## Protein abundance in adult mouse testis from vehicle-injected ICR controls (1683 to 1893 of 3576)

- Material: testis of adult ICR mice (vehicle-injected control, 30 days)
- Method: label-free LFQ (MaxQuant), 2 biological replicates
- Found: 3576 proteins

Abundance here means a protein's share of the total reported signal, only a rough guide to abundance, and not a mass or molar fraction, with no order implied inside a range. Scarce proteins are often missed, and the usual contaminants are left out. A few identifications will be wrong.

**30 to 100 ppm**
- 1700020N01Rik [Q8CF20]
- 2810408A11Rik [B1AR42]
- Acad9 [Q8JZN5]
- Acadsb [Q9DBL1]
- Acsl1 [P41216]
- Actl11 [Q9D5V1]
- Adam4 [Q8CGQ2]
- Adam6a [B2RSY5]
- Adrm1 [Q9JKV1]
- Agk [Q9ESW4]
- Akr1c13 [Q8VC28]
- Ankrd13a [Q80UP5]
- Anxa11 [P97384]
- Ap2s1 [P62743]
- Apeh [Q8R146]
- Apoe [P08226]
- Arf6 [P62331]
- Arl2bp [Q9D385]
- Armc8 [Q9DBR3]
- Aspm [Q8CJ27]
- Atp6v1c1 [Q9Z1G3]
- Atr [Q9JKK8]
- Boll [Q924M5]
- Bscl2 [Q9Z2E9]
- Capg [P24452]
- Carnmt1 [Q80UY1]
- Cbr4 [Q91VT4]
- Cbx1 [P83917]
- Ccnyl1 [D3YUJ3]
- Cd151 [O35566]
- Cd81 [P35762]
- Cdc5l [Q6A068]
- Cdk5rap3 [Q99LM2]
- Cfap300 [Q8CC70]
- Cfap52 [Q5F201]
- Chmp2a [Q9DB34]
- Clip1 [Q922J3]
- Cmas [Q99KK2]
- Cnpy2 [Q9QXT0]
- Coasy [Q9DBL7]
- Cope [O89079]
- Coq9 [Q8K1Z0]
- Cox7a2l [Q61387]
- Cpne1 [Q8C166]
- Cpsf6 [Q6NVF9]
- Cpsf7 [Q8BTV2]
- Crip2 [Q9DCT8]
- Ctnna1 [P26231]
- Cul2 [Q9D4H8]
- Cwc15 [Q9JHS9]
- Dctn3 [Q9Z0Y1]
- Dcun1d1 [Q9QZ73]
- Ddrgk1 [Q80WW9]
- Ddx23 [D3Z0M9]
- Ddx42 [Q810A7]
- Dnaaf5 [B9EJR8]
- Dnajc13 [G3X922]
- Dr1 [Q91WV0]
- Eci1 [P42125]
- Eif2a [Q8BJW6]
- Enah [A0A0A6YXC8]
- Ero1a [Q8R180]
- Exoc4 [O35382]
- Fam114a2 [Q8VE88]
- Fam221a [Q8C790]
- Fam98b [Q80VD1]
- Fbn1 [Q61554]
- Fhl5 [Q9WTX7]
- Flnb [Q80X90]
- Fyn/Yes1 [P39688]
- G3bp2 [P97379]
- Gatm [Q9D964]
- Gclc [P97494]
- Gclm [O09172]
- Gdi1 [P50396]
- Gnl1 [P36916]
- Gnpda2 [Q9CRC9]
- Golgb1 [E9QAH1]
- Gpd1l [Q3ULJ0]
- Gstm4 [Q8R5I6]
- Gsto1 [O09131]
- Gstt1 [Q64471]
- H1-7 [Q8CJI4]
- Hdac1 [O09106]
- Herc4 [Q6PAV2]
- Hmgcl [P38060]
- Hmgn2 [P09602]
- Hpcal1 [P62748]
- Hspa14 [Q99M31]
- Htatsf1 [Q8BGC0]
- Huwe1 [Q7TMY8]
- Idh3g [P70404]
- Ift88 [Q61371]
- Ighv1-81 [A0A075B5Y4]
- Ints10 [Q8K2A7]
- Isoc1 [Q91V64]
- Isoc2a [P85094]
- Izumo1 [Q9D9J7]
- Khdrbs3 [Q9R226]
- Kif27 [Q7M6Z4]
- Kif2c [Q922S8]
- Letm1 [Q9Z2I0]
- Lrrc37 [A2A9H6]
- Lrrc47 [Q505F5]
- Lsm6 [P62313]
- Lss [Q8BLN5]
- Mapre3 [D3Z6G3]
- Mcm2 [P97310]
- Mcm6 [P97311]
- Mllt10 [O54826]
- Morf4l1 [P60762]
- Mrpl12 [Q9DB15]
- Mtnd5 [P03921]
- Myl12b [Q3THE2]
- Mylk [Q6PDN3]
- Myo1d [Q5SYD0]
- Naga [Q9QWR8]
- Ndufa11 [Q9D8B4]
- Ndufa4 [Q62425]
- Ndufaf2 [Q59J78]
- Ndufb5 [Q9CQH3]
- Ndufv2 [Q9D6J6]
- Nfs1 [Q9Z1J3]
- Nherf1 [P70441]
- Npc2 [Q9Z0J0]
- Nqo2 [Q9JI75]
- Nt5c3b [Q3UFY7]
- Nup62 [Q63850]
- Nxn [P97346]
- Osbpl11 [Q8CI95]
- Osbpl9 [A2A8Z1]
- Oxct1 [Q9D0K2]
- Pabpc2 [Q62029]
- Pak2 [Q8CIN4]
- Pam16 [Q9CQV1]
- Pcbp3 [P57722]
- Pcyt1a/Pcyt1b [P49586]
- Pdap1 [Q3UHX2]
- Pdcd6 [P12815]
- Pdha1 [P35486]
- Pdxk [Q8K183]
- Pla2g6 [P97819]
- Plpbp [Q9Z2Y8]
- Plrg1 [Q922V4]
- Pmm2 [Q9Z2M7]
- Pnp [P23492]
- Ppp2r2a [Q6P1F6]
- Ppp3ca/Ppp3cb [P63328]
- Ppp6r3 [Q922D4]
- Prss59 [Q9D9G7]
- Prune1 [Q8BIW1]
- Ptgr2 [Q8VDQ1]
- Ptrh2 [Q8R2Y8]
- Rab5b [P61021]
- Rab8b [P61028]
- Rimbp3 [Q3V0F0]
- Rpap3 [Q9D706]
- Rps21 [Q9CQR2]
- Sacm1l [Q9EP69]
- Samhd1 [Q60710]
- Sbno1 [Q689Z5]
- Scrib [Q80U72]
- Sdhd [Q9CXV1]
- Selenof [Q9ERR7]
- Serpinb1a [Q9D154]
- Serpinh1 [P19324]
- Sf3a2 [Q62203]
- Sf3b5 [Q923D4]
- Sf3b6 [P59708]
- Slc25a10 [Q9QZD8]
- Slc25a11 [Q9CR62]
- Snu13 [Q9D0T1]
- Snx6 [Q6P8X1]
- Spaca3 [Q9D9X8]
- Spag17 [Q5S003]
- Spata18 [Q0P557]
- Spata19 [Q9DAQ9]
- Spcs3 [Q6ZWQ7]
- Spg7 [Q3ULF4]
- Sptlc2 [P97363]
- Sqor [Q9R112]
- Srp14 [P16254]
- Srp54 [P14576]
- Srpk1 [O70551]
- Ssbp1 [Q9CYR0]
- Stam2 [O88811]
- Stat4 [P42228]
- Sympk [Q80X82]
- Tekt2 [Q922G7]
- Tekt3 [Q6X6Z7]
- Tigar [Q8BZA9]
- Timm50 [Q9D880]
- Timm8b [P62077]
- Tmem247 [Q497K7]
- Tmt1a [Q8C6B0]
- Tnp2 [P11378]
- Tollip [Q9QZ06]
- Tom1 [O88746]
- Tomm40 [Q9QYA2]
- Top1 [Q04750]
- Trafd1 [Q3UDK1]
- U2af1/U2af1l4 [Q9D883]
- Ubl4a [P21126]
- Ubqln2 [Q9QZM0]
- Ubxn4 [Q8VCH8]
- Ubxn6 [Q99PL6]
- Ufc1 [Q9CR09]
- Ufm1 [P61961]
- Vcpip1 [Q8CDG3]
- Vps4a [Q8VEJ9]
- Vsig1 [Q9D2J4]